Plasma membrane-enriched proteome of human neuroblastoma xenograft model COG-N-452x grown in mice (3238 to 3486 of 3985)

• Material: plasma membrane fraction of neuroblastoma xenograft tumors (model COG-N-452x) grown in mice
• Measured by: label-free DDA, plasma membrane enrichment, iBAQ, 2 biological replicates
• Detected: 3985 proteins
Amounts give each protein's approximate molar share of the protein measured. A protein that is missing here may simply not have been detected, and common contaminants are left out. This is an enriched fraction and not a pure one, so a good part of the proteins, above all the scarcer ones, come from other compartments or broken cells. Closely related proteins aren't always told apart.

Rank,Gene,Name,Share (ppm)
3238,GINS3,DNA replication complex GINS protein PSF3,3.7
3239,SYN1,Synapsin-1,3.7
3240,SRGAP3,SLIT-ROBO Rho GTPase-activating protein 3,3.7
3241,PLS3,Plastin-3,3.7
3242,OGFR,Opioid growth factor receptor,3.7
3243,SMC1A,Structural maintenance of chromosomes protein 1A,3.7
3244,SEC16A,Protein transport protein Sec16A,3.7
3245,LRRFIP1,Leucine-rich repeat flightless-interacting protein 1,3.7
3246,PNN,Pinin,3.7
3247,EI24,Etoposide-induced protein 2.4 homolog,3.6
3248,CMTR1,Cap-specific mRNA (nucleoside-2'-O-)-methyltransferase 1,3.6
3249,RAB27A,Ras-related protein Rab-27A,3.6
3250,LSM14A,Protein LSM14 homolog A,3.6
3251,CSPG4,Chondroitin sulfate proteoglycan 4,3.6
3252,LIG1,DNA ligase 1,3.6
3253,NHP2,H/ACA ribonucleoprotein complex subunit 2,3.6
3254,CAMK1D,Calcium/calmodulin-dependent protein kinase type 1D,3.6
3255,UNC119B,Protein unc-119 homolog B,3.6
3256,MRPL2,Large ribosomal subunit protein uL2m,3.6
3257,ECPAS,Proteasome adapter and scaffold protein ECM29,3.6
3258,PMPCA,Mitochondrial-processing peptidase subunit alpha,3.6
3259,CASD1,N-acetylneuraminate (7)9-O-acetyltransferase,3.5
3260,AP3M2,AP-3 complex subunit mu-2,3.5
3261,SNX19,Sorting nexin-19,3.5
3262,CPSF7,Cleavage and polyadenylation specificity factor subunit 7,3.5
3263,EPHA5,Ephrin type-A receptor 5,3.5
3264,FXR1,RNA-binding protein FXR1,3.5
3265,TMEM129,E3 ubiquitin-protein ligase TM129,3.5
3266,ABCF2,ATP-binding cassette sub-family F member 2,3.5
3267,TBC1D5,TBC1 domain family member 5,3.5
3268,WDR62,WD repeat-containing protein 62,3.5
3269,GNA14,Guanine nucleotide-binding protein subunit alpha-14,3.5
3270,EPB41L5,Band 4.1-like protein 5,3.5
3271,TUBGCP2,Gamma-tubulin complex component 2,3.4
3272,EXOC1,Exocyst complex component 1,3.4
3273,GALNT7,N-acetylgalactosaminyltransferase 7,3.4
3274,PIGA,Phosphatidylinositol N-acetylglucosaminyltransferase subunit A,3.4
3275,CENPF,Centromere protein F,3.4
3276,ZDHHC6,Palmitoyltransferase ZDHHC6,3.4
3277,SPG7,Mitochondrial inner membrane m-AAA protease component paraplegin,3.4
3278,STAT3,Signal transducer and activator of transcription 3,3.4
3279,NDE1,Nuclear distribution protein nudE homolog 1,3.4
3280,PIGW,Glucosaminyl-phosphatidylinositol-acyltransferase PIGW,3.4
3281,AVL9,Late secretory pathway protein AVL9 homolog,3.4
3282,HSPA4L,Heat shock 70 kDa protein 4L,3.4
3283,NUDT1,Oxidized purine nucleoside triphosphate hydrolase,3.4
3284,CEP41,Centrosomal protein of 41 kDa,3.4
3285,SUN1,SUN domain-containing protein 1,3.4
3286,KMT2A,Histone-lysine N-methyltransferase 2A,3.4
3287,OXCT1,"Succinyl-CoA:3-ketoacid coenzyme A transferase 1, mitochondrial",3.3
3288,ARSD,Arylsulfatase D,3.3
3289,NCAPH2,Condensin-2 complex subunit H2,3.3
3290,USP33,Ubiquitin carboxyl-terminal hydrolase 33,3.3
3291,ITGB2,Integrin beta-2,3.3
3292,PIGO,"GPI ethanolamine phosphate transferase 3, catalytic subunit",3.3
3293,CTSA,Lysosomal protective protein,3.3
3294,MX2,Interferon-induced GTP-binding protein Mx2,3.3
3295,GTF3C1,General transcription factor 3C polypeptide 1,3.3
3296,EPHX2,Bifunctional epoxide hydrolase 2,3.3
3297,CGREF1,Cell growth regulator with EF hand domain protein 1,3.3
3298,TAOK1,Serine/threonine-protein kinase TAO1,3.3
3299,TCEAL3,Transcription elongation factor A protein-like 3,3.3
3300,MAD1L1,Mitotic spindle assembly checkpoint protein MAD1,3.3
3301,MTX3,Metaxin-3,3.3
3302,POLR2I,DNA-directed RNA polymerase II subunit RPB9,3.2
3303,B3GALT5,"Beta-1,3-galactosyltransferase 5",3.2
3304,PCDHB10,Protocadherin beta-10,3.2
3305,JAK1,Tyrosine-protein kinase JAK1,3.2
3306,TYMS,Thymidylate synthase,3.2
3307,GDAP2,Ganglioside-induced differentiation-associated protein 2,3.2
3308,RANBP2,E3 SUMO-protein ligase RanBP2,3.2
3309,SLC8A2,Sodium/calcium exchanger 2,3.2
3310,WDR81,WD repeat-containing protein 81,3.2
3311,DHRS1,Dehydrogenase/reductase SDR family member 1,3.2
3312,FUT11,GDP-fucose protein O-fucosyltransferase 4,3.2
3313,NUP85,Nuclear pore complex protein Nup85,3.2
3314,PPP1R3F,Protein phosphatase 1 regulatory subunit 3F,3.2
3315,DNMT1,DNA (cytosine-5)-methyltransferase 1,3.2
3316,WASF1,Actin-binding protein WASF1,3.2
3317,EXOSC7,Exosome complex component RRP42,3.2
3318,POLD1,DNA polymerase delta catalytic subunit,3.1
3319,PPM1E,Protein phosphatase 1E,3.1
3320,NAA10,N-alpha-acetyltransferase 10,3.1
3321,SIK3,Serine/threonine-protein kinase SIK3,3.1
3322,KDM3B,Lysine-specific demethylase 3B,3.1
3323,CLSTN1,Calsyntenin-1,3.1
3324,GXYLT1,Glucoside xylosyltransferase 1,3.1
3325,MRPS18B,Small ribosomal subunit protein mS40,3.1
3326,SON,Protein SON,3.1
3327,AAMP,Angio-associated migratory cell protein,3.1
3328,TMEM168,Transmembrane protein 168,3.1
3329,HK1,Hexokinase-1,3
3330,GTF2E1,General transcription factor IIE subunit 1,3
3331,LSM14B,Protein LSM14 homolog B,3
3332,COMMD10,COMM domain-containing protein 10,3
3333,LSG1,Large subunit GTPase 1 homolog,3
3334,MVP,Major vault protein,3
3335,TCERG1,Transcription elongation regulator 1,3
3336,LAMC1,Laminin subunit gamma-1,3
3337,STRIP1,Striatin-interacting protein 1,3
3338,P3H3,Prolyl 3-hydroxylase 3,3
3339,MAN2A1,Alpha-mannosidase 2,3
3340,ABCC5,ATP-binding cassette sub-family C member 5,3
3341,TCF25,Ribosome quality control complex subunit TCF25,3
3342,RCOR1,REST corepressor 1,3
3343,GALNT16,Polypeptide N-acetylgalactosaminyltransferase 16,3
3344,PNPLA6,Patatin-like phospholipase domain-containing protein 6,3
3345,CCZ1/CCZ1B,Vacuolar fusion protein CCZ1 homolog,3
3346,SEC24D,Protein transport protein Sec24D,3
3347,MRPS18A,Large ribosomal subunit protein mL66,3
3348,ARRB1,Beta-arrestin-1,3
3349,ENSA,Alpha-endosulfine,3
3350,SIN3A,Paired amphipathic helix protein Sin3a,3
3351,NUP160,Nuclear pore complex protein Nup160,2.9
3352,CCNDBP1,Cyclin-D1-binding protein 1,2.9
3353,HNRNPUL1,Heterogeneous nuclear ribonucleoprotein U-like protein 1,2.9
3354,GABPA,GA-binding protein alpha chain,2.9
3355,RANBP3,Ran-binding protein 3,2.9
3356,TLE3,Transducin-like enhancer protein 3,2.9
3357,ZPR1,Zinc finger protein ZPR1,2.9
3358,PEX26,Peroxisome assembly protein 26,2.9
3359,ABCB10,"ATP-binding cassette sub-family B member 10, mitochondrial",2.9
3360,MICU1,"Calcium uptake protein 1, mitochondrial",2.9
3361,ATXN2L,Ataxin-2-like protein,2.9
3362,PPP4R3A,Serine/threonine-protein phosphatase 4 regulatory subunit 3A,2.9
3363,SKIC2,Superkiller complex protein 2,2.9
3364,CACNB3,Voltage-dependent L-type calcium channel subunit beta-3,2.9
3365,STAMBP,STAM-binding protein,2.9
3366,BYSL,Bystin,2.9
3367,ABCA2,ATP-binding cassette sub-family A member 2,2.9
3368,SNAP91,Clathrin coat assembly protein AP180,2.9
3369,ZDBF2,DBF4-type zinc finger-containing protein 2,2.9
3370,FGFR1,Fibroblast growth factor receptor 1,2.9
3371,DENND10,DENN domain-containing protein 10,2.9
3372,METTL13,eEF1A lysine and N-terminal methyltransferase,2.9
3373,PPP1R12A,Protein phosphatase 1 regulatory subunit 12A,2.9
3374,COG4,Conserved oligomeric Golgi complex subunit 4,2.9
3375,CNOT10,CCR4-NOT transcription complex subunit 10,2.9
3376,MEX3D/MEX3B,RNA-binding protein MEX3D,2.9
3377,GOPC,Golgi-associated PDZ and coiled-coil motif-containing protein,2.9
3378,OLFM1,Noelin,2.9
3379,FKRP,Ribitol 5-phosphate transferase FKRP,2.9
3380,CADPS,Calcium-dependent secretion activator 1,2.9
3381,ATG9A,Autophagy-related protein 9A,2.8
3382,CBX8,Chromobox protein homolog 8,2.8
3383,UBE2S,Ubiquitin-conjugating enzyme E2 S,2.8
3384,CHST10,Carbohydrate sulfotransferase 10,2.8
3385,TMEM121B,Transmembrane protein 121B,2.8
3386,TERF2,Telomeric repeat-binding factor 2,2.8
3387,PDGFRA,Platelet-derived growth factor receptor alpha,2.8
3388,CPT2,"Carnitine O-palmitoyltransferase 2, mitochondrial",2.8
3389,USP4,Ubiquitin carboxyl-terminal hydrolase 4,2.8
3390,PAIP1,Polyadenylate-binding protein-interacting protein 1,2.8
3391,MRPL38,Large ribosomal subunit protein mL38,2.8
3392,ADGRB3,Adhesion G protein-coupled receptor B3,2.8
3393,GMPR2,GMP reductase 2,2.8
3394,PPFIA3,Liprin-alpha-3,2.8
3395,SEMA4B,Semaphorin-4B,2.8
3396,POLR3D,DNA-directed RNA polymerase III subunit RPC4,2.7
3397,INF2,Inverted formin-2,2.7
3398,SDK1,Protein sidekick-1,2.7
3399,PLCB3,"1-phosphatidylinositol 4,5-bisphosphate phosphodiesterase beta-3",2.7
3400,PCM1,Pericentriolar material 1 protein,2.7
3401,SPDL1,Protein Spindly,2.7
3402,RMDN1,Regulator of microtubule dynamics protein 1,2.7
3403,RALGAPB,Ral GTPase-activating protein subunit beta,2.7
3404,CUL4A,Cullin-4A,2.7
3405,ARMCX3,Armadillo repeat-containing X-linked protein 3,2.7
3406,NUP107,Nuclear pore complex protein Nup107,2.7
3407,RBM42,RNA-binding protein 42,2.7
3408,PLBD2,Putative phospholipase B-like 2,2.7
3409,ERCC1,DNA excision repair protein ERCC-1,2.7
3410,RBM12,RNA-binding protein 12,2.7
3411,CABLES2,CDK5 and ABL1 enzyme substrate 2,2.7
3412,RAB32,Ras-related protein Rab-32,2.7
3413,TAPT1,Transmembrane anterior posterior transformation protein 1 homolog,2.7
3414,SLC12A7,Solute carrier family 12 member 7,2.7
3415,NUP188,Nucleoporin NUP188,2.7
3416,PLEC,Plectin,2.7
3417,IVD,"Isovaleryl-CoA dehydrogenase, mitochondrial",2.6
3418,PPP1R9B,Neurabin-2,2.6
3419,DKC1,H/ACA ribonucleoprotein complex subunit DKC1,2.6
3420,TRMT10C,tRNA methyltransferase 10 homolog C,2.6
3421,SUN2,SUN domain-containing protein 2,2.6
3422,ALDH1B1,"Aldehyde dehydrogenase X, mitochondrial",2.6
3423,RRP1B,Ribosomal RNA processing protein 1 homolog B,2.6
3424,WNK1,Serine/threonine-protein kinase WNK1,2.6
3425,MTREX,Exosome RNA helicase MTR4,2.6
3426,PRPF6,Pre-mRNA-processing factor 6,2.6
3427,FKBP15,FK506-binding protein 15,2.6
3428,NOVA2,RNA-binding protein Nova-2,2.6
3429,TAX1BP1,Tax1-binding protein 1,2.6
3430,ASCC3,Activating signal cointegrator 1 complex subunit 3,2.6
3431,DMD,Dystrophin,2.6
3432,NDST1,Bifunctional heparan sulfate N-deacetylase/N-sulfotransferase 1,2.6
3433,RUNDC1,RUN domain-containing protein 1,2.6
3434,MON1B,Vacuolar fusion protein MON1 homolog B,2.6
3435,DGKK,Diacylglycerol kinase kappa,2.5
3436,ASTN1,Astrotactin-1,2.5
3437,NOMO1,BOS complex subunit NOMO1,2.5
3438,RTF2,Replication termination factor 2,2.5
3439,IPO11,Importin-11,2.5
3440,MTFR1L,Mitochondrial fission regulator 1-like,2.5
3441,ASPSCR1,Tether containing UBX domain for GLUT4,2.5
3442,SYNE2,Nesprin-2,2.5
3443,GRIK2,"Glutamate receptor ionotropic, kainate 2",2.5
3444,PBRM1,Protein polybromo-1,2.5
3445,USP29,Ubiquitin carboxyl-terminal hydrolase 29,2.5
3446,GAK,Cyclin-G-associated kinase,2.5
3447,MMP16,Matrix metalloproteinase-16,2.5
3448,UBR1,E3 ubiquitin-protein ligase UBR1,2.5
3449,PLXND1,Plexin-D1,2.5
3450,WDHD1,WD repeat and HMG-box DNA-binding protein 1,2.5
3451,KYAT3,Kynurenine--oxoglutarate transaminase 3,2.5
3452,CACNA1B,Voltage-dependent N-type calcium channel subunit alpha-1B,2.5
3453,NOS3,Nitric oxide synthase 3,2.5
3454,TCAF1,TRPM8 channel-associated factor 1,2.5
3455,VAC14,Protein VAC14 homolog,2.5
3456,AOC3,Amine oxidase [copper-containing] 3,2.5
3457,SEPTIN8,Septin-8,2.4
3458,ENTPD4,Ectonucleoside triphosphate diphosphohydrolase 4,2.4
3459,TKFC,Triokinase/FMN cyclase,2.4
3460,KATNB1,Katanin p80 WD40 repeat-containing subunit B1,2.4
3461,POM121,Nuclear envelope pore membrane protein POM 121,2.4
3462,COL14A1,Collagen alpha-1(XIV) chain,2.4
3463,UBR4,E3 ubiquitin-protein ligase UBR4,2.4
3464,ABCB11,Bile salt export pump,2.4
3465,SLC25A12,"Electrogenic aspartate/glutamate antiporter SLC25A12, mitochondrial",2.4
3466,LRRTM2,Leucine-rich repeat transmembrane neuronal protein 2,2.4
3467,HAUS7,HAUS augmin-like complex subunit 7,2.4
3468,NEK3,Serine/threonine-protein kinase Nek3,2.4
3469,IDI1,Isopentenyl-diphosphate Delta-isomerase 1,2.4
3470,UPF1,Regulator of nonsense transcripts 1,2.4
3471,USP19,Ubiquitin carboxyl-terminal hydrolase 19,2.4
3472,NR2F1,COUP transcription factor 1,2.4
3473,KIF11,Kinesin-like protein KIF11,2.4
3474,CPXM1,Probable carboxypeptidase X1,2.4
3475,SNTB2,Beta-2-syntrophin,2.4
3476,RBM25,RNA-binding protein 25,2.4
3477,NXF1,Nuclear RNA export factor 1,2.4
3478,BRF1,Transcription factor IIIB 90 kDa subunit,2.4
3479,PPP6R2,Serine/threonine-protein phosphatase 6 regulatory subunit 2,2.4
3480,RPTOR,Regulatory-associated protein of mTOR,2.4
3481,FBXO45,F-box/SPRY domain-containing protein 1,2.4
3482,PRCC,Proline-rich protein PRCC,2.4
3483,VPS51,Vacuolar protein sorting-associated protein 51 homolog,2.4
3484,NMD3,60S ribosomal export protein NMD3,2.3
3485,SLC30A4,Probable proton-coupled zinc antiporter SLC30A4,2.3
3486,SEPTIN5,Septin-5,2.3